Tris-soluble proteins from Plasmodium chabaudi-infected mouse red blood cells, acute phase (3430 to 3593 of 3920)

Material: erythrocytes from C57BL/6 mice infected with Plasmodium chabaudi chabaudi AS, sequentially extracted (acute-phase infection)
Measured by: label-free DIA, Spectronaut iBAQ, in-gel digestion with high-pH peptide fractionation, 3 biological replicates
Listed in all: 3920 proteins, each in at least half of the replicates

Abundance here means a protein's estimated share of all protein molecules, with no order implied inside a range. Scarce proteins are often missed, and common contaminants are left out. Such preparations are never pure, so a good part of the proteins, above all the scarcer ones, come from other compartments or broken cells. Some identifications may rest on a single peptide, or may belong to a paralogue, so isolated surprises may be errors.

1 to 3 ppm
Dnph1 5-hydroxymethyl-dUMP N-hydrolase from Mus musculus: known location: cytoplasm and nucleus
Fut8 Alpha-(1,6)-fucosyltransferase from Mus musculus: known location: Golgi
Kcnj5 G protein-activated inward rectifier potassium channel 4 from Mus musculus: known location: membrane
Mettl26 Methyltransferase-like 26 from Mus musculus
Mfn2 Mitofusin-2 from Mus musculus: known location: mitochondrion
Mfsd10 Major facilitator superfamily domain-containing protein 10 from Mus musculus: known location: nucleus and cell membrane
PCHAS_0108200 nucleoporin NUP637, putative from Plasmodium chabaudi
PCHAS_0311400 conserved Plasmodium protein, unknown function from Plasmodium chabaudi
PCHAS_1229200 sentrin-specific protease 2, putative from Plasmodium chabaudi
PCHAS_1410100 vacuolar protein sorting-associated protein 18, putative from Plasmodium chabaudi
Pign GPI ethanolamine phosphate transferase 1 from Mus musculus: known location: endoplasmic reticulum
Serpina3n Serine protease inhibitor A3N from Mus musculus: known location: secreted

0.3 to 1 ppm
Abraxas2 BRISC complex subunit Abraxas 2 from Mus musculus: known location: cytoplasm and nucleus
Ada Adenosine deaminase from Mus musculus: known location: cell membrane and cell junction
Adipor1 Adiponectin receptor protein 1 from Mus musculus: known location: cell membrane
Afg3l1 Mitochondrial inner membrane m-AAA protease component AFG3L1 from Mus musculus: known location: mitochondrion
Aldh3a2 Aldehyde dehydrogenase family 3 member A2 from Mus musculus: known location: membrane and microsome membrane
Alox5 Polyunsaturated fatty acid 5-lipoxygenase from Mus musculus: known location: cytoplasm and nucleus
Arl15 ADP-ribosylation factor-like protein 15 from Mus musculus
Armc8 Armadillo repeat-containing protein 8 from Mus musculus: known location: nucleus and cytoplasm
Asns Asparagine synthetase [glutamine-hydrolyzing] from Mus musculus
Atg4b Cysteine protease ATG4B from Mus musculus: known location: cytoplasm and cytosol
Atg7 Ubiquitin-like modifier-activating enzyme ATG7 from Mus musculus: known location: cytoplasm and preautophagosomal structure
Atp7b Copper-transporting ATPase 2 from Mus musculus: known location: Golgi and late endosome
Bad Bcl2-associated agonist of cell death from Mus musculus: known location: mitochondrion and cytoplasm
Bpnt1 3'(2'),5'-bisphosphate nucleotidase 1 from Mus musculus
Brcc3 Lys-63-specific deubiquitinase BRCC36 from Mus musculus: known location: nucleus and cytoplasm
C2cd5 C2 domain-containing protein 5 from Mus musculus: known location: cytoplasmic vesicle membrane and cytoplasm
Ccdc43 Coiled-coil domain-containing protein 43 from Mus musculus
Cd177 CD177 antigen from Mus musculus: known location: cell membrane
Cdk2 Cyclin-dependent kinase 2 from Mus musculus: known location: cytoplasm and cytoskeleton
Cdk6 Cyclin-dependent kinase 6 from Mus musculus: known location: cytoplasm and nucleus
Ciapin1 Anamorsin from Mus musculus: known location: cytoplasm and nucleus
Cog2 Conserved oligomeric Golgi complex subunit 2 from Mus musculus: known location: Golgi
Cp Ceruloplasmin from Mus musculus: known location: secreted
Creld1 Protein disulfide isomerase Creld1 from Mus musculus: known location: membrane
Csde1 Cold shock domain-containing protein E1 from Mus musculus: known location: cytoplasm and stress granule
Ctps2 CTP synthase 2 from Mus musculus
Dhx29 ATP-dependent RNA helicase DHX29 from Mus musculus: known location: cytoplasm
Dis3l2 DIS3-like exonuclease 2 from Mus musculus: known location: cytoplasm and p-body
Dnajb12 DnaJ homolog subfamily B member 12 from Mus musculus: known location: endoplasmic reticulum and nucleus
Dtx3l E3 ubiquitin-protein ligase DTX3L from Mus musculus: known location: cytoplasm and nucleus
Dym Dymeclin from Mus musculus: known location: cytoplasm and Golgi
Ecpas Proteasome adapter and scaffold protein ECM29 from Mus musculus: known location: endoplasmic reticulum and endosome
Eea1 Early endosome antigen 1 from Mus musculus: known location: cytoplasm and early endosome membrane
Efnb1 Ephrin-B1 from Mus musculus: known location: cell membrane and membrane raft
Ephx2 Bifunctional epoxide hydrolase 2 from Mus musculus: known location: cytoplasm and peroxisome
Ercc6l DNA excision repair protein ERCC-6-like from Mus musculus: known location: chromosome and centromere
Erlec1 Endoplasmic reticulum lectin 1 from Mus musculus: known location: endoplasmic reticulum
Exoc8 Exocyst complex component 8 from Mus musculus: known location: cytoplasm and perinuclear region
F8a1 40-kDa huntingtin-associated protein from Mus musculus: known location: cytoplasm and nucleus
Fbxo30 F-box only protein 30 from Mus musculus
Fkbp11 Peptidyl-prolyl cis-trans isomerase FKBP11 from Mus musculus: known location: membrane
Gmds GDP-mannose 4,6 dehydratase from Mus musculus
Gnpat Dihydroxyacetone phosphate acyltransferase from Mus musculus: known location: peroxisome
H2-Q10 H-2 class I histocompatibility antigen, Q10 alpha chain from Mus musculus: known location: membrane
H2-T23 H-2 class I histocompatibility antigen, D-37 alpha chain from Mus musculus: known location: membrane
Hace1 E3 ubiquitin-protein ligase HACE1 from Mus musculus: known location: Golgi and cytoplasm
Hbs1l HBS1-like protein from Mus musculus: known location: cytoplasm
Hdlbp Vigilin from Mus musculus: known location: cytoplasm and nucleus
Hnrnph2 Heterogeneous nuclear ribonucleoprotein H2 from Mus musculus: known location: nucleus and nucleoplasm
Kcnab2 Voltage-gated potassium channel subunit beta-2 from Mus musculus: known location: cytoplasm and membrane
Khsrp Far upstream element-binding protein 2 from Mus musculus: known location: nucleus and cytoplasm
Lrrc8a Volume-regulated anion channel subunit LRRC8A from Mus musculus: known location: cell membrane and lysosome
Lrrc8d Volume-regulated anion channel subunit LRRC8D from Mus musculus: known location: cell membrane and endoplasmic reticulum
Macf1 Microtubule-actin cross-linking factor 1, isoforms 1/2/3/4 from Mus musculus: known location: cytoplasm and cytoskeleton
Map3k19 Mitogen-activated protein kinase kinase kinase 19 from Mus musculus
Mark3 MAP/microtubule affinity-regulating kinase 3 from Mus musculus: known location: cell membrane and cell projection
Mboat7 Membrane-bound acylglycerophosphatidylinositol O-acyltransferase MBOAT7 from Mus musculus: known location: endoplasmic reticulum
Mrps11 Small ribosomal subunit protein uS11m from Mus musculus: known location: mitochondrion
Mrps6 Small ribosomal subunit protein bS6m from Mus musculus: known location: mitochondrion
Mrs2 Magnesium transporter MRS2 homolog, mitochondrial from Mus musculus: known location: mitochondrion
Mug1 Murinoglobulin-1 from Mus musculus: known location: secreted
Myo1d Unconventional myosin-Id from Mus musculus: known location: cytoplasm and perikaryon
Nae1 NEDD8-activating enzyme E1 regulatory subunit from Mus musculus: known location: cell membrane
Ndrg3 Protein NDRG3 from Mus musculus
Nemf Ribosome quality control complex subunit NEMF from Mus musculus: known location: cytoplasm and cytosol
Nup155 Nuclear pore complex protein Nup155 from Mus musculus: known location: nucleus and nuclear pore complex
Nup160 Nuclear pore complex protein Nup160 from Mus musculus: known location: nucleus and nuclear pore complex
Nup98 Nuclear pore complex protein Nup98-Nup96 from Mus musculus: known location: nucleus and nuclear pore complex
Otud6b Deubiquitinase OTUD6B from Mus musculus
PCHAS_0200021 PIR protein from Plasmodium chabaudi
PCHAS_0200900 P-loop containing nucleoside triphosphate hydrolase, putative from Plasmodium chabaudi
PCHAS_0201500 phosphatidylinositol-4-phosphate 5-kinase, putative from Plasmodium chabaudi
PCHAS_0203200 secreted ookinete protein, putative from Plasmodium chabaudi
PCHAS_0206700 novel putative transporter 1, putative from Plasmodium chabaudi
PCHAS_0210400 conserved Plasmodium protein, unknown function from Plasmodium chabaudi
PCHAS_0313900 acyl-CoA synthetase, putative from Plasmodium chabaudi
PCHAS_0402600 CLP1 P-loop domain-containing protein, putative from Plasmodium chabaudi
PCHAS_0504700 rRNA (cytosine-C(5))-methyltransferase, putative from Plasmodium chabaudi
PCHAS_0513500 LEM3/CDC50 family protein, putative from Plasmodium chabaudi
PCHAS_0522200 conserved Plasmodium protein, unknown function from Plasmodium chabaudi
PCHAS_0600600 PIR protein from Plasmodium chabaudi
PCHAS_0607000 DNA-directed RNA polymerase III subunit RPC2, putative from Plasmodium chabaudi
PCHAS_0609600 cytosolic iron-sulfur protein assembly protein 1, putative from Plasmodium chabaudi
PCHAS_0616400 conserved Plasmodium membrane protein, unknown function from Plasmodium chabaudi
PCHAS_0618600 conserved Plasmodium protein, unknown function from Plasmodium chabaudi
PCHAS_0623300 conserved Plasmodium protein, unknown function from Plasmodium chabaudi
PCHAS_0701500 fam-a protein from Plasmodium chabaudi
PCHAS_0709500 conserved Plasmodium protein, unknown function from Plasmodium chabaudi
PCHAS_0717750 quinone oxidoreductase, putative from Plasmodium chabaudi
PCHAS_0810500 conserved Plasmodium protein, unknown function from Plasmodium chabaudi
PCHAS_0826500 protein phosphatase-beta, putative from Plasmodium chabaudi
PCHAS_0828700 RNA-binding protein, putative from Plasmodium chabaudi
PCHAS_0915800 ATP-dependent zinc metalloprotease FTSH, putative from Plasmodium chabaudi
PCHAS_0918200 JmjC domain-containing protein, putative from Plasmodium chabaudi
PCHAS_0918300 conserved Plasmodium protein, unknown function from Plasmodium chabaudi
PCHAS_0925700 fam-d protein from Plasmodium chabaudi
PCHAS_0933700 SPRY domain, putative from Plasmodium chabaudi
PCHAS_0936300 conserved Plasmodium protein, unknown function from Plasmodium chabaudi
PCHAS_1012600 HID1 domain-containing protein, putative from Plasmodium chabaudi
PCHAS_1020400 vacuolar protein sorting-associated protein 3, putative from Plasmodium chabaudi
PCHAS_1101300 chromatin assembly factor 1 subunit A, putative from Plasmodium chabaudi
PCHAS_1119600 conserved Plasmodium protein, unknown function from Plasmodium chabaudi
PCHAS_1142000 signal recognition particle receptor subunit alpha, putative from Plasmodium chabaudi
PCHAS_1203200 WD repeat-containing protein, putative from Plasmodium chabaudi
PCHAS_1208200 ribonuclease, putative from Plasmodium chabaudi
PCHAS_1301500 fam-a protein from Plasmodium chabaudi
PCHAS_1306200 DEAD/DEAH box helicase, putative from Plasmodium chabaudi
PCHAS_1312200 ATP-dependent RNA helicase MAK5, putative from Plasmodium chabaudi
PCHAS_1312300 ribosomal protein S29, mitochondrial, putative from Plasmodium chabaudi
PCHAS_1318400 histone deacetylase, putative from Plasmodium chabaudi
PCHAS_1325800 DNA-directed RNA polymerase III subunit RPC5, putative from Plasmodium chabaudi
PCHAS_1335100 WD repeat-containing protein 79, putative from Plasmodium chabaudi
PCHAS_1337600 conserved Plasmodium protein, unknown function from Plasmodium chabaudi
PCHAS_1345100 CRWN-like protein, putative from Plasmodium chabaudi
PCHAS_1352600 transmembrane emp24 domain-containing protein, putative from Plasmodium chabaudi
PCHAS_1356200 conserved Plasmodium protein, unknown function from Plasmodium chabaudi
PCHAS_1365300 conserved Plasmodium protein, unknown function from Plasmodium chabaudi
PCHAS_1418200 nucleolar complex protein 4, putative from Plasmodium chabaudi
PCHAS_1421800 GPCR-like receptor SR25, putative from Plasmodium chabaudi
PCHAS_1452200 CCR4-NOT transcription complex subunit 4, putative from Plasmodium chabaudi
PCHAS_1455100 pre-mRNA-splicing factor CWC22, putative from Plasmodium chabaudi
PCHAS_1456900 conserved Plasmodium protein, unknown function from Plasmodium chabaudi
PCHAS_1467000 conserved Plasmodium protein, unknown function from Plasmodium chabaudi
Pcyt1b Choline-phosphate cytidylyltransferase B from Mus musculus: known location: endoplasmic reticulum and cytoplasm
Pdzd8 PDZ domain-containing protein 8 from Mus musculus: known location: endoplasmic reticulum
Pgm3 Phosphoacetylglucosamine mutase from Mus musculus
Pigk GPI-anchor transamidase from Mus musculus: known location: endoplasmic reticulum
Pla2g4c Cytosolic phospholipase A2 gamma from Mus musculus: known location: nucleus and nucleoplasm
Pnpla8 Calcium-independent phospholipase A2-gamma from Mus musculus: known location: endoplasmic reticulum and mitochondrion
Polg2 DNA polymerase subunit gamma-2 from Mus musculus: known location: mitochondrion
Pon2 Serum paraoxonase/arylesterase 2 from Mus musculus: known location: membrane
Prpf8 Pre-mRNA-processing-splicing factor 8 from Mus musculus: known location: nucleus
Psen1 Presenilin-1 from Mus musculus: known location: endoplasmic reticulum and Golgi
Ptpn7 Tyrosine-protein phosphatase non-receptor type 7 from Mus musculus: known location: cytoplasm and cytoskeleton
Ptpre Receptor-type tyrosine-protein phosphatase epsilon from Mus musculus: known location: cell membrane and cytoplasm
Rab31 Ras-related protein Rab-31 from Mus musculus: known location: early endosome and Golgi
Rbbp4 Histone-binding protein RBBP4 from Mus musculus: known location: nucleus and chromosome
Rbm8a RNA-binding protein 8A from Mus musculus: known location: nucleus and cytoplasm
Rock1 Rho-associated protein kinase 1 from Mus musculus: known location: cytoplasm and cytoskeleton
Scrib Protein scribble homolog from Mus musculus: known location: cell membrane and cell junction
Sfxn2 Sideroflexin-2 from Mus musculus: known location: mitochondrion
Sil1 Nucleotide exchange factor SIL1 from Mus musculus: known location: endoplasmic reticulum
Slc27a4 Long-chain fatty acid transport protein 4 from Mus musculus: known location: endoplasmic reticulum
Smc2 Structural maintenance of chromosomes protein 2 from Mus musculus: known location: nucleus and cytoplasm
Spag9 C-Jun-amino-terminal kinase-interacting protein 4 from Mus musculus: known location: cytoplasm and perinuclear region
Stx18 Syntaxin-18 from Mus musculus: known location: endoplasmic reticulum and Golgi
Synj1 Synaptojanin-1 from Mus musculus: known location: cytoplasm and perinuclear region
Tatdn1 Deoxyribonuclease TATDN1 from Mus musculus: known location: nucleus
Tbxa2r Thromboxane A2 receptor from Mus musculus: known location: cell membrane
Tnrc6b Trinucleotide repeat-containing gene 6B protein from Mus musculus: known location: cytoplasm and p-body
Tsnax Translin-associated protein X from Mus musculus: known location: cytoplasm and perinuclear region
Tubgcp3 Gamma-tubulin complex component 3 from Mus musculus: known location: cytoplasm and cytoskeleton